## Mus musculus Jarid2 – Protein Jumonji [Q62315]

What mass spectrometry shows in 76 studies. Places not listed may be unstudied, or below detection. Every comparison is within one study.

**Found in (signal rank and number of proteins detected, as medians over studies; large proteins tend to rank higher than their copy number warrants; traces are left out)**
cortical GFP-negative cells  no. 930 of 4700 (1 study)
tail tendon  no. 1000 of 2300 (1 study)
embryonic stem cells  no. 1600 of 5000 (24 studies, middle half 1000 to 2500)
gastruloids  no. 1900 of 5000 (1 study)
pluripotent stem cells  no. 2300 of 7000 (1 study)
Th17 cells  no. 2200 of 6000 (1 study)
blastocyst  no. 1900 of 4400 (3 studies, 980 to 1900)
spermatocytes  no. 2400 of 7000 (1 study)
spermatogonia  no. 2200 of 5900 (2 studies, 2100 to 2300)
CGR8 cells  no. 2300 of 6000 (1 study)
Th2 cells  no. 2600 of 7200 (1 study)
blood progenitor cells  no. 3100 of 8300 (1 study)
retinal progenitor cells  no. 2500 of 4700 (1 study)
colon epithelium (Mus musculus with Citrobacter rodentium)  no. 3000 of 6300 (1 study)
testis  no. 3900 of 9600 (2 studies, 2600 to 5200)
MutuDC cells  no. 3400 of 6400 (1 study)
lymph node T cells  no. 3600 of 7000 (1 study)
bone marrow inflammatory monocytes  no. 3500 of 6700 (1 study)
IMG microglial cells  no. 3700 of 7300 (1 study)
embryo  no. 3400 of 5700 (1 study)
head  no. 3900 of 5800 (1 study)
posterior presomitic mesoderm  no. 4500 of 7800 (1 study)
colon epithelial cells  no. 4600 of 7300 (2 studies, 4400 to 4800)
T cells  no. 4200 of 6100 (1 study)
CD4+ T cells  no. 4600 of 7100 (1 study)
somites  no. 5200 of 7800 (1 study)
anterior presomitic mesoderm  no. 5200 of 7800 (1 study)

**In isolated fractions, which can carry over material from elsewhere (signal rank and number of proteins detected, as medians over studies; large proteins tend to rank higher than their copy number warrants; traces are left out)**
embryonic stem cells, nucleus  no. 400 of 4900 (2 studies, 190 to 620)
embryonic stem cells, chromatin  no. 340 of 3400 (6 studies, 160 to 850)
embryonic stem cells, mitotic chromosomes  no. 410 of 3100 (1 study)
pluripotent stem cells, chromatin  no. 570 of 5600 (1 study)
embryonic stem cells, nuclear extract  no. 460 of 3200 (2 studies, 380 to 530)
early differentiated embryonic stem cells, chromatin  no. 680 of 4200 (1 study)
stem cells, chromatin  no. 1000 of 4600 (1 study)
epiblast stem cells, chromatin  no. 1000 of 4000 (1 study)

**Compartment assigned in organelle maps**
nuclear chromatin  E14TG2a cells
chromatin  E14TG2a cells

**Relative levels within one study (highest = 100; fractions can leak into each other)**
blastocyst 100, morula 47, 8-cell embryo 21, late 1-cell embryo 8, down to MII oocytes 5
fractions of neural stem cells: nucleus 100, whole 38, cytosol 17

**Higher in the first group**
mouse oocytes and preimplantation embryos; 8-cell embryo vs 4-cell embryo: quantified only in 8-cell (n=3)
primary B cells from mouse lymph nodes; activated vs naive: 1.7-fold (n=3)
blastocysts from C57BL/6J female x PWK/PhJ male mice, cultured in vitro from 8-cell embryos vs full-grown oocytes of C57BL/6J female mice; blastocyst vs full-grown oocyte: quantified only in Blastocyst (n=2)
mouse CD8 T cells activated and expanded in culture for 8 days; Dot1l knockout vs wild type: 1.7-fold (n=4)
mouse CD8 T cells activated and expanded in culture for 8 days; SGC-0946 vs DMSO: 1.7-fold (n=4)
EpCAM+ colonic epithelial cells sorted from distal colon of C57BL/6 mice; wild-type C. rodentium-attached cells (6 dpi) vs uninfected: 1.8-fold (n=3)
EpCAM+ colonic epithelial cells sorted from distal colon of C57BL/6 mice; CRM12 C. rodentium-attached cells (6 dpi) vs uninfected: 1.8-fold (n=3)
mouse embryonic stem cells (E14TG2a) differentiated towards epiblast-like cells; 6 h of epiblast-like cell induction vs untreated: 1.7-fold (n=4)
mouse embryonic stem cells (E14TG2a) differentiated towards epiblast-like cells; 24 h of epiblast-like cell induction vs untreated: 2.1-fold (n=4)
mouse E14Tg2a embryonic stem cells; serum/LIF steady state vs 2iL ground state: 1.7-fold (n=3)
mouse E14Tg2a embryonic stem cells; 2iL to serum/LIF for 1 day vs 2iL: 2.9-fold (n=3)
mouse E14Tg2a embryonic stem cells; 2iL to serum/LIF for 3 days vs 2iL: 1.8-fold (n=3)
mouse E14Tg2a embryonic stem cells; 2iL to serum/LIF for 7 days vs 2iL: 1.9-fold (n=3)
intestinal epithelial cells isolated from the colon of mice; wild-type Citrobacter rodentium infection vs uninfected: 2-fold (n=2)
mouse oocytes and preimplantation embryos; morula vs 8-cell embryo: 2.1-fold (n=3)
preosteoclasts derived from mouse bone marrow cells cultured with M-CSF; RANKL vs no RANKL, both with M-CSF and arginine: quantified only in RANKL + Arg (n=4)
sorted male germ cells from mouse testis; zygotene vs leptotene spermatocytes: 2.4-fold (n=3)

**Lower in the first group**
CD19+ B cells sorted from lymph nodes of adult C57BL/6 mice; LPS and IL-4 (24 h) vs naive: 1.6-fold (n=3)
splenic CD23+ B cells from mice, purified and stimulated in vitro; TLR9 ligand added vs none, in wild-type B cells stimulated with anti-IgM and anti-CD40: 1.7-fold (n=4)
splenic CD23+ B cells from mice, purified and stimulated in vitro; TLR9 ligand added vs none, in Rock1 knockout B cells stimulated with anti-IgM and anti-CD40: 1.6-fold (n=4)
B cells purified from lymph nodes of adult C57BL/6 mice; anti-IgM (40 h) vs naive: 1.7-fold (n=3)
B cells purified from lymph nodes of adult C57BL/6 mice; anti-IgM + anti-CD40 + IL-4 (40 h) vs naive: 2.1-fold (n=3)
B cells purified from lymph nodes of adult C57BL/6 mice; anti-IgM + IL-4 (40 h) vs naive: 1.6-fold (n=3)
single pre-implantation mouse embryos; FOXO inhibitor vs none, both under mTOR inhibitor for 2 days: 1.5-fold (n=5)
single pre-implantation mouse embryos; FOXO inhibitor vs none, both under mTOR inhibitor for 5 days: 2-fold (n=4)
primary CD4+ T cells from mice transduced with a Foxk1 vector vs primary CD4+ T cells from mice transduced with an empty vector; FOXK1 overexpression vs empty vector, non-stimulated: 1.5-fold (n=4)
primary CD4+ T cells from mice transduced with a Foxk1 vector vs primary CD4+ T cells from mice transduced with an empty vector; FOXK1 overexpression vs empty vector, both activated with CD3/CD28 for 48 h: 2.1-fold (n=4)
in vitro activated cytotoxic T lymphocytes from mouse, maintained in IL-2; Usp30 knockout vs wild type, both restimulated with anti-CD3 for 4.5 h: 1.8-fold (n=4)
in vitro activated cytotoxic T lymphocytes from mouse, maintained in IL-2; cycloheximide vs none, during 4.5 h anti-CD3 restimulation, Usp30 knockout: 100-fold (n=4)
chromatin purified by SPACE from 46C mouse embryonic stem cells; 2i + LIF medium vs serum + LIF medium: 2.1-fold (n=2)
46C mouse embryonic stem cells; 2i + LIF medium vs serum + LIF medium: 1.5-fold (n=2)
mouse EPP2 pancreatic cancer cells with doxycycline-induced Cas9; Ctu1 knockout vs control, both with 50 nM rapamycin: 1.9-fold (n=5)
mouse EPP2 pancreatic cancer cells with doxycycline-induced Cas9; 50 nM rapamycin (40 h) vs DMSO in Ctu1 knockout cells: 2-fold (n=5)
mouse embryonic stem cell-derived gastruloids; 72 h vs 0 h: 1.6-fold (n=3)
mouse embryonic stem cell-derived gastruloids; 96 h vs 0 h: 1.7-fold (n=3)
mouse embryonic stem cell-derived gastruloids; 120 h vs 0 h: 2.4-fold (n=3)
kidney of C57BL/6J mice; 4 weeks vs 1 week of age: 1.8-fold (n=10)
oocytes isolated from mouse ovaries; postnatal day 5 vs day 2: 2.4-fold (n=6)
sorted male germ cells from mouse testis; early diplotene vs late pachytene spermatocytes: 18-fold (n=3)

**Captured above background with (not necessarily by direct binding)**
nuclear extracts of mouse embryonic stem cells incubated with beads; Klf2 pull-down vs control pull-down: 3.1-fold (n=2, technical repeats)
streptavidin pull-downs of nuclear lysates from mouse embryonic stem cells expressing BASU-tagged constructs; CBX1 reader-BASU pull-down vs nuclear BASU alone: 14-fold (n=4)
streptavidin pull-downs of nuclear lysates from mouse embryonic stem cells expressing BASU-tagged constructs; CBX7 reader-BASU pull-down vs nuclear BASU alone: 46-fold (n=4)
streptavidin pull-downs of nuclear lysates from mouse embryonic stem cells expressing BASU-tagged constructs; CBX7-TAF3 dual reader-BASU pull-down vs nuclear BASU alone: 30-fold (n=4)
streptavidin pull-downs of nuclear lysates from mouse embryonic stem cells expressing BASU-tagged constructs; TAF3 reader-BASU pull-down vs nuclear BASU alone: 48-fold (n=4)
streptavidin pull-downs of nuclear lysates from mouse embryonic stem cells expressing BASU-tagged constructs; MBD1 MBD reader-BASU pull-down vs nuclear BASU alone: 3.2-fold (n=4)
streptavidin pull-downs after antibody-targeted ProtA-Turbo biotinylation in mouse embryonic stem cells; H3K9me3-targeted ProtA-Turbo vs IgG-targeted control, in Suv39h wild-type cells: 2.4-fold (n=2)
anti-TET1 ChIP-MS pull-downs from mouse embryonic stem cells grown in serum plus LIF; TET1 pull-down from wild-type cells vs Tet1 knockout cells: 5.3-fold (n=3)
anti-FLAG pull-downs from nuclear lysates of mouse embryonic stem cells; Smarca5-FLAG pull-down vs untagged wild-type control pull-down: 3.4-fold (n=3)
streptavidin pull-downs from nuclear extracts of mouse embryonic stem cells; biotin-MBD2a pull-down vs control pull-down: 6.6-fold (n=3)
anti-FLAG pull-downs from nuclear extracts of mouse embryonic stem cells; Flag-SUZ12-L pull-down vs untagged Suz12 knockout: 100-fold (n=3)
anti-FLAG pull-downs from nuclear extracts of mouse embryonic stem cells; Flag-SUZ12-S pull-down vs untagged Suz12 knockout: 45-fold (n=3)
immunoprecipitations from nuclear extracts of mouse E14 embryonic stem cells; anti-SUZ12 IP vs IgG control IP: 160-fold (n=3)
immunoprecipitations from nuclear extracts of mouse E14 embryonic stem cells; anti-JARID2 IP vs IgG control IP: 1100-fold (n=3)
anti-FLAG pull-downs from testis nuclear extracts of adult mice; Flag-EZH1 pull-down vs untagged control: quantified only in EZH1-Flag (n=3)
anti-FLAG pull-downs from testis nuclear extracts of adult mice; Flag-EZH2 pull-down vs untagged control: quantified only in EZH2-Flag (n=2)
anti-EED pull-downs from mouse trophoblast stem cells; EED pull-down from wild-type vs Eed knockout cells: quantified only in wild type (n=3)

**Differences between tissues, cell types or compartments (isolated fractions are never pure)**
fractions of E14 mouse embryonic stem cells; nuclear extract vs cytosolic fraction: 27-fold higher (n=2)
FACS-sorted cells from mouse embryonic stem cell-derived gastruloids; BFP-positive vs reporter-negative cells: 12-fold higher (n=3)
mouse neural stem cells; nucleus vs whole cell input: 2.6-fold higher (n=4)
mouse neural stem cells; nucleus vs cytosol: 5-fold higher (n=4)

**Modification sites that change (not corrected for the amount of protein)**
S449 phosphorylation (Q62315): mouse Ba/F3 pro-B cells expressing JAK2 V617F; Ybx1 shRNA knockdown vs non-targeting shRNA: 1.7-fold higher (n=4)
S449 phosphorylation (Q62315): mouse embryonic stem cells (E14TG2a) differentiated towards epiblast-like cells; 24 h of epiblast-like cell induction vs untreated: 3-fold higher (n=4)
S78 phosphorylation (Q62315): mouse Ba/F3 pro-B cells expressing JAK2; JAK2 V617F vs wild-type JAK2, both untreated: 2-fold higher (n=4)